At3g16670 (AT3g16670/MGL6_12), Arabidopsis thaliana

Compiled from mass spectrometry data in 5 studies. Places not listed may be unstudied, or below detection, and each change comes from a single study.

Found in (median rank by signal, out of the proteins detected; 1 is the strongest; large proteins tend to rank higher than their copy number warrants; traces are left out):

• rosette: #760 of 4600 (2 studies, 440 to 1100)
• leaf: #2600 of 3700 (1 study)

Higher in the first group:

• leaves of 28-day-old Arabidopsis thaliana plants; pNHP1 line vs wild type: 1.6x (n=3)

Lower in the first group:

• rosettes of Arabidopsis thaliana Col-0 plants grown in 12 h light/12 h dark; lhy cca1 mutant vs wild type, both at 15 min twilight: 1.6x (n=4)
• rosettes of Arabidopsis thaliana Col-0 plants grown in 12 h light/12 h dark; lhy cca1 mutant vs wild type, both at 90 min twilight: 1.8x (n=4)
• Arabidopsis thaliana Col-0 plants; nitrogen starvation vs control with nitrogen: 2x (n=4)
• Arabidopsis thaliana plants; nitrogen starvation vs control with nitrogen, in atg5 knockout: 1.9x (n=4)
• Arabidopsis thaliana plants; nitrogen starvation vs control with nitrogen, in atg7 knockout: 5x (n=4)